== Ston2 Stonin-2, Rattus norvegicus [D4AB66] ==

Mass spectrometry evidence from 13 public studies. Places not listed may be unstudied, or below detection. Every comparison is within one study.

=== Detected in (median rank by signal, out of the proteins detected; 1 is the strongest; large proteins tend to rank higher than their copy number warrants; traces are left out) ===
frontal cortex [#1900 of 5800 (2 studies, 940 to 2900)]
lateral septum [#1700 of 3800 (1 study)]
neurointermediate lobe of pituitary [#2900 of 7400 (2 studies, 2900 to 3000)]
hippocampus [#3200 of 8000 (3 studies, 3200 to 5100)]
medial prefrontal cortex [#2700 of 4500 (1 study)]
nucleus accumbens [#3500 of 5900 (2 studies, 2100 to 4800)]
brain [#3500 of 6100 (2 studies, 2400 to 4700)]
medial amygdala [#3200 of 4500 (1 study)]